Danio rerio dcaf13 DDB1- and CUL4-associated factor 13

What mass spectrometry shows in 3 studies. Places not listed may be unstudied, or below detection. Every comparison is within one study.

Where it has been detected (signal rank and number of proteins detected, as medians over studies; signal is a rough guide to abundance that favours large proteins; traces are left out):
* PAC2 cells  #2500 of 6400 (1 study)
* liver  #2900 of 5200 (1 study)
* embryo  #5100 of 7700 (1 study)

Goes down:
* day 14 (stationary phase) vs day 8 (exponential phase), in zebrafish PAC2 embryonic cell line cultured cells: 1.5× (n=4)
* day 28 (late stationary phase) vs day 4 (early exponential phase), in zebrafish PAC2 embryonic cell line cultured cells: 2× (n=3)
* day 18 (early stationary phase) vs day 7 (mid-exponential phase), in zebrafish PAC2 embryonic cell line cultured cells: 1.8× (n=3)